bnb Protein bangles and beads, Drosophila melanogaster

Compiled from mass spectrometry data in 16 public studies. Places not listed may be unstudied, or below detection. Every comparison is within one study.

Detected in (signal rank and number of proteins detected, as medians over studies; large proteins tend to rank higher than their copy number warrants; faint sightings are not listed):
  head: no. 130 of 4600 (4 studies, 52 to 240)
  testis: no. 320 of 5700 (1 study)
  embryo: no. 230 of 1600 (1 study)
  larva: no. 630 of 5100 (2 studies, 590 to 680)
  whole body: no. 520 of 3100 (3 studies, 390 to 1700)
  prepupa: no. 790 of 6900 (1 study)
  flight muscle: no. 600 of 2200 (1 study)
  preblastoderm embryo extract: no. 950 of 2500 (1 study)
  female reproductive tract: no. 1100 of 1700 (1 study)

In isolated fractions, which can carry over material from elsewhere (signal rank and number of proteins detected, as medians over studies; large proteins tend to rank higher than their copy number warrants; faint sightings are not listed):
  brain, mitochondria: no. 80 of 2000 (1 study)

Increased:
  P. entomophila infection (16 h) vs uninfected, in dissected guts of adult male Drosophila melanogaster: 1.5-fold (n=5)
  P. entomophila infection (16 h) vs uninfected, in dissected guts of adult female Drosophila melanogaster: 2.8-fold (n=5)
  Lsp2 knockdown vs control, in Drosophila melanogaster prepupae: 3.8-fold (n=6)

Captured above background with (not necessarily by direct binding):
  Golgi Mgat2-TurboID vs cytosolic V5-TurboID, in biotinylated proteins pulled down from larval hemolymph of Drosophila melanogaster expressing a biotin ligase in the fat body: 280-fold (n=3)
  Golgi Mgat2-TurboID vs lacZ control without TurboID, in biotinylated proteins pulled down from larval hemolymph of Drosophila melanogaster expressing a biotin ligase in the fat body: 110-fold (n=3)
  ER BirA*G3-ER vs lacZ control without TurboID, in biotinylated proteins pulled down from larval hemolymph of Drosophila melanogaster expressing a biotin ligase in the fat body: 49-fold (n=3)